DUF4399 domain-containing protein (PA0315) in Pseudomonas aeruginosa

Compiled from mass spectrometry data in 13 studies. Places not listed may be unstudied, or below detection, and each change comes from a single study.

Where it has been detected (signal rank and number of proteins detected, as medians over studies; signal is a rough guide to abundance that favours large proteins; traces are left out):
- cultured cells — rank 520 of 3100 (8 studies, middle half 240 to 970)
- cultured cells (Pseudomonas aeruginosa with Pseudomonas phage phiKZ) — rank 930 of 3300 (1 study)
- intracellular in epithelial cells (Pseudomonas aeruginosa with Homo sapiens) — rank 1400 of 4200 (1 study)

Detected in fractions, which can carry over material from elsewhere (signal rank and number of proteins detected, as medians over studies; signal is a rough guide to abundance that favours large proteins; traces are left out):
- cultured cells, culture medium — rank 52 of 520 (2 studies, 27 to 77)
- cultured cells, cell surface — rank 200 of 930 (1 study)
- cultured cells, soluble fraction — rank 310 of 2200 (1 study)
- cultured cells, extracellular vesicles — rank 290 of 1800 (1 study)

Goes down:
- aztreonam (4 h) vs untreated 4 h control, in Pseudomonas aeruginosa clinical isolate LESB58 grown in cation-adjusted Mueller-Hinton broth: 11x (n=4)
- carbenicillin (4 h) vs untreated 4 h control, in Pseudomonas aeruginosa clinical isolate LESB58 grown in cation-adjusted Mueller-Hinton broth: 4.7x (n=4)
- piperacillin (4 h) vs untreated 4 h control, in Pseudomonas aeruginosa clinical isolate LESB58 grown in cation-adjusted Mueller-Hinton broth: 11x (n=4)
- tobramycin (2 h) vs untreated 2 h control, in Pseudomonas aeruginosa clinical isolate LESlike1 grown in cation-adjusted Mueller-Hinton broth: 1.7x (n=4); this study has 2 more such comparisons